Title: nusG, Transcription termination/antitermination protein NusG, Clostridioides difficile [Q18CE6]

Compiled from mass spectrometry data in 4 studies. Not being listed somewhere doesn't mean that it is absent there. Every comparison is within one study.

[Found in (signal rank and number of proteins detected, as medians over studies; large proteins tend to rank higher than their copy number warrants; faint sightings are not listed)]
cultured cells (Clostridioides difficile with Agathobacter rectalis) | no. 180 of 1700 (1 study)
cultured cells | no. 200 of 1600 (3 studies, 150 to 220)
spores | no. 530 of 1100 (1 study)